# yxkD (UPF0750 membrane protein YxkD) in Bacillus subtilis

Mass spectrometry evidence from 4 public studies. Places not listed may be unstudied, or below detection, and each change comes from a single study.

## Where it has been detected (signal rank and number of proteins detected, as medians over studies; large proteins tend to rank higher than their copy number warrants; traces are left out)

  cultured cells | rank 1100 of 1700 (3 studies, 950 to 1100)

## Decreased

  3% ethanol (60 min) vs untreated, in rsbRA/rsbS stop-codon strain, in Bacillus subtilis PY79 cells with stop codons in rsbRA and rsbS and deletion of other stressosome components: quantified only in Stop untreated (n=3)
  60 min at 54 °C vs before heat shock, ymcA deletion, in Bacillus subtilis cultures grown in LB medium at 37 °C: 2.7x (n=3)
  20 h vs 8 h of biofilm growth, in pellicle biofilm of Bacillus subtilis NCIB 3610: 3.1x (n=3)